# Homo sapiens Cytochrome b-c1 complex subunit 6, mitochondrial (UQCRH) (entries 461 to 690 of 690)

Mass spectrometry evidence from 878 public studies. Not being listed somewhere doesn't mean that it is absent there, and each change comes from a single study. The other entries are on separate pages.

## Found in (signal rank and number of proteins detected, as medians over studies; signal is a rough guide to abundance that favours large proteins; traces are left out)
HaCaT cells (Homo sapiens with Human alphaherpesvirus 1) [#2900 of 5800 (1 study)]
lung tumor [#2800 of 5300 (2 studies, 2000 to 3500)]
stratum corneum [#2200 of 3500 (1 study)]
UPMM3 cells [#2200 of 3200 (1 study)]
cultured breast cell line [#3200 of 6900 (1 study)]
SNU-C5 cells [#3400 of 8000 (1 study)]
low-grade serous ovarian carcinoma cell lines [#2800 of 5500 (1 study)]
anterior lens capsule [#2800 of 5500 (1 study)]
SNU-C5 cells (Homo sapiens with Escherichia coli) [#3700 of 9100 (1 study)]
AML blasts [#2900 of 5800 (2 studies, 1300 to 4500)]
Huh7 cells (Homo sapiens with Severe acute respiratory syndrome coronavirus 2) [#3400 of 7600 (1 study)]
EA.hy926 cells [#3500 of 7900 (2 studies, 1600 to 5300)]
RKO cells [#3000 of 5900 (5 studies, 710 to 3700)]
OE19 cells [#2200 of 3200 (1 study)]
lymphoma cell lines [#3700 of 9100 (1 study)]
NB1 cells [#3200 of 6700 (1 study)]
AC16 cells (Homo sapiens with Severe acute respiratory syndrome coronavirus 2) [#2600 of 4400 (1 study)]
MDA-MB-468 cells [#3200 of 6700 (3 studies, 1200 to 4000)]
HBEC3-KT cells [#2700 of 4600 (1 study)]
iPSC-derived microglia [#3200 of 6500 (3 studies, 450 to 4100)]
BT-20 cells [#3600 of 8100 (1 study)]
HUVEC [#3500 of 7500 (4 studies, 2100 to 4300)]
blood neutrophils [#2500 of 4000 (5 studies, 1700 to 3000)]
myoblasts [#2300 of 3400 (1 study)]
liver metastasis [#3400 of 7000 (1 study)]
naive pluripotent stem cells [#2700 of 4300 (1 study)]
stem cell-derived cardiomyocyte aggregates [#2600 of 4000 (1 study)]
NT2 cells [#3200 of 6100 (2 studies, 400 to 6000)]
iPSC-derived neural cells [#3900 of 8300 (1 study)]
HFFF-TERT fibroblasts (Homo sapiens with human cytomegalovirus) [#3200 of 5800 (1 study)]
brainstem [#2700 of 4000 (1 study)]
CD4+CCR6- T cells [#3000 of 5000 (1 study)]
KM12C cells [#3500 of 6800 (1 study)]
ovarian carcinoma [#2900 of 4400 (1 study)]
gingival fibroblasts (Homo sapiens with Human alphaherpesvirus 1) [#3100 of 5200 (1 study)]
SET-2 cells [#3300 of 5900 (1 study)]
HFFF-TERT fibroblasts (Homo sapiens with Vaccinia virus) [#3600 of 6900 (2 studies, 3300 to 4000)]
placenta barrier model [#3700 of 7000 (1 study)]
kidney tubular epithelial cells [#4200 of 9200 (1 study)]
1BR3-hTERT cells [#3800 of 7400 (1 study)]
pericytes (Homo sapiens with Severe acute respiratory syndrome coronavirus 2) [#3600 of 6500 (1 study)]
pericytes (Homo sapiens with Human immunodeficiency virus 1 with Severe acute respiratory syndrome coronavirus 2) [#3600 of 6500 (1 study)]
Huh7 cells (Homo sapiens with MERS coronavirus) [#3700 of 6900 (1 study)]
KM12SM cells [#3700 of 6700 (1 study)]
KBM-7 cells [#3900 of 7500 (1 study)]
embryoid bodies [#3800 of 7200 (1 study)]
pelvis bone marrow [#3400 of 5500 (1 study)]
Flp-In T-REx 293 cells [#4200 of 8300 (1 study)]
fibroblasts (Homo sapiens with human cytomegalovirus) [#3800 of 6600 (1 study)]
ARPE-19 cells [#4200 of 8300 (1 study)]
HCCLM3 cells [#3600 of 5800 (1 study)]
T2 cells [#3200 of 4700 (1 study)]
KURAMOCHI cells [#3400 of 5100 (1 study)]
neural stem cells [#4400 of 8400 (2 studies, 2600 to 6200)]
retinal pigment epithelium [#4100 of 7100 (1 study)]
pericytes [#3900 of 6500 (1 study)]
GAMG cells [#4000 of 6600 (1 study)]
cholangiocytes [#4300 of 7500 (1 study)]
Hep3B2.1-7 cells [#4000 of 6600 (1 study)]
NALM-6 cells [#4500 of 8100 (1 study)]
iPSC-derived neurons [#4500 of 8100 (3 studies, 1600 to 5400)]
cervical squamous cell carcinoma cells [#4000 of 6300 (1 study)]
T24 cells [#4400 of 7700 (2 studies, 2100 to 6800)]
K029A cells [#4200 of 6300 (1 study)]
MRC-5 cells [#4100 of 5900 (1 study)]
A673 cells [#4300 of 6300 (1 study)]
pancreatic neuroendocrine neoplasm [#4500 of 7000 (1 study)]
Huh7 cells (Homo sapiens with SARS coronavirus) [#4400 of 6500 (1 study)]
RCC4 cells [#4400 of 6300 (1 study)]
glioma stem cells [#4600 of 7000 (1 study)]
fibroblasts (Homo sapiens with Human betaherpesvirus 5) [#4600 of 6900 (1 study)]
THP-1 macrophages (Homo sapiens with Vaccinia virus) [#4800 of 7200 (1 study)]
iPSC-derived midbrain progenitor cells [#4600 of 6700 (1 study)]
SW1463 cells [#5300 of 8600 (1 study)]
LM2 cells [#5000 of 7400 (1 study)]
HFFF-TERT fibroblasts (Homo sapiens with Human betaherpesvirus 5) [#5100 of 7800 (1 study)]
renal proximal tubular epithelial cells [#5100 of 7500 (1 study)]
urothelial cells (Homo sapiens with BK polyomavirus) [#5200 of 7500 (1 study)]
urothelial cells [#5200 of 7500 (1 study)]
renal proximal tubular epithelial cells (Homo sapiens with BK polyomavirus) [#5200 of 7500 (1 study)]

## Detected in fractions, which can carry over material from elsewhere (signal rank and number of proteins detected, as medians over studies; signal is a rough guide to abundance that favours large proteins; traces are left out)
hippocampus, RIPA buffer extract [#34 of 4200 (1 study)]
HEK293T cells, mitochondria [#61 of 2800 (1 study)]
HCT116 cells, mitochondria [#54 of 1900 (2 studies, 51 to 56)]
MDA-MB-231 cells, membranes [#82 of 4300 (1 study)]
neuroblastoma xenograft, plasma membrane [#83 of 4300 (1 study)]
HEK293 cells, mitochondria [#140 of 2900 (5 studies, 75 to 440)]
skeletal muscle, mitochondria-enriched fraction [#120 of 1100 (1 study)]
HEK293T cells, gel filtration complex fractions [#150 of 1500 (1 study)]
retina, RIPA buffer extract [#320 of 4600 (1 study)]
K562 cells, mitochondria insoluble fraction [#250 of 2700 (1 study)]
NCCIT cells, membranes [#350 of 3400 (1 study)]
HCT116 cells, membranes [#340 of 3100 (2 studies, 310 to 370)]
MDA-MB-231 cells, nucleus [#440 of 4600 (1 study)]
umbilical vein endothelial cells, mitochondria [#410 of 2900 (1 study)]
16HBE14o- cells, microvesicles [#480 of 3800 (1 study)]
NCI-H358 tumoroids, extracellular matrix extract [#440 of 2500 (1 study)]
lung, insoluble fraction [#380 of 1400 (1 study)]
U2OS cells, mitochondria-enriched membranes [#740 of 3900 (1 study)]
myeloma plasma cells, cell surface [#540 of 2000 (1 study)]
glioblastoma cells, mitochondria-associated membranes [#1100 of 7500 (1 study)]
K562 cells, mitochondria soluble fraction [#580 of 2200 (1 study)]
Caco-2 cells, membranes [#690 of 2600 (1 study)]
HAP1 cells, mitochondria [#700 of 2700 (1 study)]
engineered vascular tissue, soluble extract [#1300 of 8100 (1 study)]
fibroblasts, mitochondria-enriched membranes [#850 of 3100 (1 study)]
U2OS cells, chromatin [#1100 of 4400 (2 studies, 780 to 1400)]
SW480 cells, culture medium [#1200 of 5100 (1 study)]
HEK293 cells, nucleoplasm [#1000 of 3700 (2 studies, 960 to 1100)]
hippocampus, lysis buffer extract [#1100 of 4300 (1 study)]
retinal pigment epithelium, mitochondria-enriched fraction [#1200 of 4100 (1 study)]
retina, lysis buffer extract [#1200 of 4400 (1 study)]
HEK293 cells, soluble fraction [#1200 of 4200 (1 study)]
16HBE14o- cells, microvesicles (Homo sapiens with Mycobacteroides abscessus) [#1300 of 4500 (1 study)]
metastatic melanoma tissue, extracellular vesicles [#1500 of 6000 (1 study)]
LAPC-4 cells, extracellular vesicles [#1600 of 5600 (1 study)]

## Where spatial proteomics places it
mitochondrion [U2OS cells, NCI-H1568 cells, NCI-H1975 cells, NCI-H2009 cells, NCI-H727 cells, Flp-In 293 cells, MRC-5 cells, fibroblasts, liver, SGBS adipocytes, THP-1 cells, iNeurons, iPSC-CMs, A549 cells]

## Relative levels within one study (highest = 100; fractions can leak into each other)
bone cancer cell lines 100, upper aerodigestive tract cancer cell lines 65, pleura cancer cell lines 49, urinary tract cancer cells 42, down to central nervous system cancer cell lines 24
HCC1419 cells 100, MCF7 cells 71, SUM149PT cells 66, MDA-MB-157 cells 64, down to HCC38 cells 41
induced pluripotent stem cells 100, foreskin fibroblasts 60, embryoid bodies 51
MOLM-13 cells 100, HL-60 cells 91, SKM-1 cells 86, OCI-AML2 cells 86, down to SET-2 cells 8
SH-4 cells 100, SK-MEL-3 cells 84, G-361 cells 71, RPMI-7951 cells 70, down to A375 cells 49
TANOUE cells 100, MN-60 cells 74, KARPAS-45 cells 72, ALL-PO cells 72, down to COG-LL-317 cells 42
KYSE-270 cells 100, TT cells 72, SU.86.86 cells 49, COR-L24 cells 31
HuH-1 cells 100, HLE cells 96, SNU-182 cells 89, PH5CH hepatocytes 74, down to PLC/PRF/5 cells 12
K562 cells 100, NCI-H2030 cells 94, MCF7 cells 91, BLM cells 76, down to Jurkat cells 30
HuH-1 cells 100, HLE cells 96, SNU-182 cells 89, PH5CH-LTm cells 88, down to PLC/PRF/5 cells 11
MCF10A cells 100, BT-549 cells 61, MDA-MB-231 cells 27
fractions of MDA-MB-231 cells: motile vesicles 100, blebbisomes 62, large extracellular vesicles 20

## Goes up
human 1BR3-hTERT immortalized fibroblasts | 6 Gy irradiation (48 h) vs untreated, in PBRM1 knockout cells | 1.4-fold (n=2)
human A375 melanoma cells | gemcitabine (20 nM, 24 h) vs untreated | 1.5-fold (n=3)
human A375 melanoma cells | vemurafenib (24 h) vs untreated | 2.1-fold (n=3)
human A375 melanoma cells | CR-1-31-B (10 nM, 36 h) vs DMSO | 1.5-fold (n=4)
human A549 lung adenocarcinoma cells expressing ACE2 and H2B-mRFP, infected with SARS-CoV-2 | MDM2 knockout vs non-targeting control, both infected with SARS-CoV-2 | 1.8-fold (n=4)
human A549 cells | influenza A virus infection (18 h) vs mock | 1.8-fold (n=3)
human ASC/TERT1 adipose-derived mesenchymal stem cells carrying an empty vector | osteogenic induction for 14 days vs growth medium (day 0), mock control cells | 1.5-fold (n=3)
human ASC/TERT1 adipose-derived mesenchymal stem cells carrying a control shRNA vector | osteogenic induction for 14 days vs growth medium (day 0), control shRNA cells | 1.6-fold (n=3)
human Calu-3 lung adenocarcinoma cells | ancestral SARS-CoV-2 (7 days) vs not infected | 1.5-fold (n=3)
10-week cortical organoids differentiated from human induced pluripotent stem cells vs human induced pluripotent stem cells (UCLiOO017-A-1 line) | cortical organoids (BrainPhys medium) vs undifferentiated iPSCs | 3-fold (n=3)
normal human dermal fibroblasts cultured in vitro | conversion into adipocyte-like cells vs non-converted fibroblasts | 9.3-fold (n=6)
human neural stem cells differentiated in culture for 14 days vs human neural stem cells in culture | 14 days of differentiation (PBS) vs undifferentiated | 1.6-fold (n=3)
human GSC456 glioblastoma stem cells | YRDC knockdown vs control knockdown, both in high threonine medium | 1.5-fold (n=4)
human FreeStyle 293-F (HEK293) suspension cells | AAV5 triple transfection (72 h) vs mock transfection | 2.2-fold (n=3)
cytosolic fraction of human HEK293 cells | MG132 vs untreated, in wild type | 1.9-fold (n=3)
cytosolic fraction of human HEK293 cells | MG132 vs untreated, in Tim8b knockout | 2.2-fold (n=3)
human HEK293T cells | abasic-modified miR-34a vs negative control siRNA | 1.3-fold (n=5)
human induced pluripotent stem cells undergoing hepatogenic differentiation | day 20 of HC3X differentiation vs day 0 undifferentiated | 1.7-fold (n=4)
human Huh7 hepatoma cells | MERS-CoV infection (24 h) vs mock | 1.4-fold (n=3)
induced hepatocytes differentiated from human iPSCs in culture vs human induced pluripotent stem cells | induced hepatocytes vs iPSCs, both control | 1.7-fold (n=5)
day-12 induced neurons derived from human H9 embryonic stem cells | FAM134A/B/C triple knockout vs wild type | 1.3-fold (n=3)
day-12 induced neurons derived from human H9 embryonic stem cells | FAM134A/B/C and TEX264 quadruple knockout vs wild type | 1.3-fold (n=3)
day-12 induced neurons derived from human H9 embryonic stem cells | FAM134A/B/C, TEX264 and CCPG1 quintuple knockout vs wild type | 1.5-fold (n=3)
day-12 induced neurons derived from human H9 embryonic stem cells | ATG12 knockout vs wild type | 1.4-fold (n=3)
human iPSC-derived cardiomyocytes | day 60 vs day 5 of maturation, wild type | 23-fold (n=3)
human Ff-I01 iPSCs differentiated into hepatocyte-like cells in 2D culture | day 7 of differentiation vs day 0 iPSCs | 1.6-fold (n=3)
human Ff-I01 iPSCs differentiated into hepatocyte-like cells in 2D culture | day 9 of differentiation vs day 0 iPSCs | 1.5-fold (n=3)
human Ff-I01 iPSCs differentiated into hepatocyte-like cells in 2D culture | day 11 of differentiation vs day 0 iPSCs | 1.9-fold (n=3)
human Ff-I01 iPSCs differentiated into hepatocyte-like cells in 2D culture | day 13 of differentiation vs day 0 iPSCs | 2.5-fold (n=3); this study has 2 more such comparisons
immortalized human KM155C25 skeletal muscle satellite cells | differentiation day 3 (72 h) vs proliferating myoblasts (day -1) | 1.3-fold (n=3)
immortalized human KM155C25 skeletal muscle satellite cells | differentiation day 4 (96 h) vs proliferating myoblasts (day -1) | 1.4-fold (n=3)
surgically resected lung tissue from lung adenocarcinoma patients | lung adenocarcinoma vs matched adjacent normal lung | 1.6-fold (n=22)
human MCF7 breast cancer cells | tamoxifen-resistant (TAMR) vs parental, both serum-starved and unstimulated | 1.9-fold (n=3)
WHO grade I meningioma tumour tissue from patients | formalin-fixed paraffin-embedded vs fresh frozen preservation | 2.7-fold (n=8)
human OPM2 multiple myeloma cells | 100 nM carfilzomib (4 h) vs DMSO | 1.6-fold (n=3)
human OPM2 multiple myeloma cells | 3 nM carfilzomib (16 h) vs DMSO | 2.1-fold (n=3)
pancreatic cells differentiated in vitro from human embryonic stem cell line HUES8 | day 59 duct-like organoids vs day 13 pancreatic progenitors | 1.8-fold (n=3)
human PaTu-8902 pancreatic cancer cells | 5 uM brequinar (24 h) vs DMSO | 1.3-fold (n=3)
human PaTu-8988T pancreatic cancer cells | 5 uM brequinar (24 h) vs DMSO | 1.6-fold (n=3)
patient-derived organoids from metastatic prostate cancer (line B110L) | olaparib plus abiraterone (24 h) vs untreated | 1.9-fold (n=2)
human SH-SY5Y neuroblastoma cells | differentiated vs undifferentiated, wild type | 2.4-fold (n=3)
human SH-SY5Y neuroblastoma cells | retinoic acid in 10% FBS for 6 days vs undifferentiated | 1.6-fold (n=3)
human SH-SY5Y neuroblastoma cells | retinoic acid in 3% FBS for 6 days vs undifferentiated | 1.6-fold (n=3)
PMA-differentiated human THP-1 macrophages | MVA infection (12 h) vs mock-infected (12 h) | 1.4-fold (n=2)
PMA-differentiated human THP-1 macrophages | MVA infection with cytosine arabinoside (12 h) vs mock-infected (12 h) | 1.3-fold (n=2)
PMA-differentiated human THP-1 macrophages stimulated with LPS and IFNγ for 3 h | 2-bromopalmitate vs DMSO vehicle | 1.8-fold (n=3)
PMA-differentiated human THP-1 macrophages vs human THP-1 cells | PMA-differentiated M0 macrophages vs undifferentiated THP-1 monocytes | 3.3-fold (n=3)
human WERI-RB1 retinoblastoma cells | etoposide-resistant WERI-ETOR vs parental WERI-RB1 | 2.1-fold (n=5)

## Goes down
ascending colon biopsies from pediatric patients | Crohn's disease affected area vs control | 1.8-fold (n=32)
ascending colon biopsies from pediatric patients | ulcerative colitis affected area vs control | 1.6-fold (n=30)
primary B cells isolated from human peripheral blood and cultured | EBV infection (2 days) vs uninfected | 1.3-fold (n=3)
primary B cells isolated from human peripheral blood and cultured | EBV infection (4 days) vs uninfected | 1.7-fold (n=3)
primary B cells isolated from human peripheral blood and cultured | EBV infection (7 days) vs uninfected | 1.8-fold (n=3)
primary B cells isolated from human peripheral blood and cultured | EBV infection (14 days) vs uninfected | 1.7-fold (n=3)
primary B cells isolated from human peripheral blood and cultured | EBV infection (28 days) vs uninfected | 1.6-fold (n=3)
human BT-549 breast cancer cells vs human MCF-10A breast epithelial cells | BT-549 triple-negative breast cancer cells vs non-tumorigenic MCF-10A cells | 1.6-fold (n=9)
human BxPC-3 pancreatic ductal adenocarcinoma cells | RS-35d (20 µM, 24 h) vs DMSO vehicle | 1.9-fold (n=3)
primary chronic lymphocytic leukemia B cells from peripheral blood of patients, cultured ex vivo | 7 h after BCR stimulation vs before stimulation | 1.7-fold (n=6)
embryoid bodies differentiated from human hi12 iPSCs vs human hi12 induced pluripotent stem cells | embryoid bodies vs iPSCs | 1.9-fold (n=3)
mitochondria isolated from human HEK293 cells | GTPBP8 knockout vs wild type | 1.7-fold (n=3)
AIFM1 complex size-exclusion fractions (100-200 kDa) of lysates from human HEK293T cells | AIFM1 knockout vs wild type | 5.1-fold (n=4)
immature hepatocytes (day 16 of differentiation) derived from human embryonic stem cells | HNF4A DNA-binding domain deletion vs wild type, at day 16 | 2.7-fold (n=4)
human HepG2 cells | PRMT6 knockout vs none, both in JMJD5 knockout cells | 2.5-fold (n=3)
human HT-1080 fibrosarcoma cells | elesclomol with CuCl2 vs vehicle (DMSO) | 1.4-fold (n=3)
human HT-29 colorectal adenocarcinoma cells | 25 µM mitragynine (24 h) vs DMSO vehicle | 2.1-fold (n=5)
human HT-29 colorectal adenocarcinoma cells | 50 µM mitragynine (24 h) vs DMSO vehicle | 3.1-fold (n=5)
human Huh7 hepatoma cells | SARS-CoV infection (24 h) vs mock | 1.4-fold (n=3)
human Huh7 hepatoma cells | SARS-CoV infection (48 h) vs mock | 1.8-fold (n=3)
human hiPSC-derived Ngn2-induced neurons vs human hiPSCs | Ngn2-induced neurons (18 days) vs hiPSCs | 3.2-fold (n=2)
human KOLF2.1J iPSCs differentiated into neurons in culture | day 14 of neuronal differentiation vs undifferentiated iPSCs | 3.3-fold (n=5)
human KOLF2.1J iPSCs differentiated into neurons in culture | day 28 of neuronal differentiation vs undifferentiated iPSCs | quantified only in day 0 (n=5)
human Ff-I01 iPSCs differentiated into hepatocyte-like cells in 2D culture | day 4 of differentiation vs day 0 iPSCs | 1.4-fold (n=2)
lysosomes isolated by Lyso-IP from human K562 CRISPRi cells (total lysosomal extract) | MYLIP knockdown vs non-targeting control | 1.4-fold (n=3)
formalin-fixed paraffin-embedded kidney explant tissue from humans | diabetic kidney disease vs non-diseased kidney | 2.2-fold (n=5)
human MDA-MB-231 triple-negative breast cancer cells | TR-57 (150 nM, 48 h) vs DMSO vehicle | 1.9-fold (n=11)
human MDA-MB-231 breast cancer cells vs human MCF-10A breast epithelial cells | MDA-MB-231 triple-negative breast cancer cells vs non-tumorigenic MCF-10A cells | 3.6-fold (n=9)
human OCI-AML3 acute myeloid leukemia cells with doxycycline-induced sgRNA expression | ALAS1 sgRNA vs scrambled sgRNA, 6 days after doxycycline | 1.8-fold (n=4)
formalin-fixed paraffin-embedded pancreas tissue from people | pancreatoblastoma vs normal | 1.9-fold (n=9)
human RD embryonal rhabdomyosarcoma cells | STAU1 knockdown vs control | 1.7-fold (n=3)
full-thickness skin biopsies from leg wounds of healthy older adults | 2 days after wounding vs 1 day after wounding | 1.8-fold (n=14)
full-thickness skin biopsies from leg wounds of healthy older adults | 7 days after wounding vs 1 day after wounding | 2.3-fold (n=14)
human U251 glioblastoma cells under continuous temozolomide treatment | temozolomide for 6 days vs untreated | 2.9-fold (n=5)
human UM-Chor1 chordoma cells expressing Cas9 | TBXT-inhibiting DARPin D4 vs control DARPin E3_5, both with non-targeting sgRNA | 2.1-fold (n=3)

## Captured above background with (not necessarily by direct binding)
anti-FLAG pull-downs from human cultured cells | TMEM126A-Flag pull-down vs wild-type control, digitonin | quantified only in TMEM126A-Flag Dig (n=3)
anti-FLAG pull-downs from human HEK293 cells | FLAG-SFXN4 pull-down vs control pull-down | 4-fold (n=3)
anti-FLAG pull-downs from human HEK293 cells | COX4-FLAG pull-down vs untagged control | 5.3-fold (n=3)
anti-FLAG pull-downs of mitochondria from human HEK293 Flp-In T-REx cells | FLAG-TOM20 pull-down vs control pull-down | 2.4-fold (n=4)
GFP-Trap pull-downs from human HEK293T cells transiently expressing split-Venus constructs | ARL6IP1-FAM134B heterodimer (V1-ARL6IP1/V2-FAM134B) pull-down vs Venus control | 6.4-fold (n=3)
anti-Flag pull-downs from human HEK293T cells | Flag-p62 pull-down vs empty vector pull-down | 6.7-fold (n=3)
anti-FLAG pull-downs from human HEK293T cells | NUDT5-3xFlag pull-down vs untagged control pull-down | 2.5-fold (n=3, technical repeats)
anti-FLAG pull-downs from human HEK293T cells | NUDT5 Y74F-3xFlag pull-down vs untagged control pull-down | 4.5-fold (n=3, technical repeats)
anti-FLAG pull-downs from human HKE3 colon cancer cells | FLAG-BAD pull-down vs empty vector pull-down | 4.3-fold (n=6)
anti-GFP pull-downs from human U2OS cells | GFP-VPS4a pull-down vs GFP control pull-down | quantified only in VPS4a bait (n=3)

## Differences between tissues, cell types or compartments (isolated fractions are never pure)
extracellular vesicles isolated by density gradient from postmortem brain tissue of individuals with Alzheimer's disease | density fraction 7 (mitochondria-enriched EVs) vs fraction 4 (endo-lysosomal-enriched EVs) | 12-fold higher (n=8)
Homo sapiens CD4+ T cells | membrane/organelle fraction vs cytosol, resting cells | 5-fold higher (n=3)
Homo sapiens | fibroblasts vs iPSCs | 1.6-fold lower (n=3)
Homo sapiens | HepG2 cells vs PH5CH hepatocytes | 1.9-fold lower (n=3)
extracellular vesicles from conditioned medium of human Jurkat cells | 100,000 g pellet vs 10,000 g pellet | 3.5-fold lower (n=3)
Homo sapiens | MCF-7 vs HEK293 cells | 2.3-fold higher (n=3)
extracellular vesicles from human MDA-MB-231 breast cancer cells | MoVes vs small EVs | quantified only in MoVes (n=3)
Homo sapiens | hSYN1::dTomato+ neurons vs SOX2::EGFP+ progenitors at day 90 | 1.4-fold higher (n=3)
laser-microdissected formalin-fixed post-mortem human brain tissue | white matter vs cortex in control brain | 1.7-fold lower (n=3)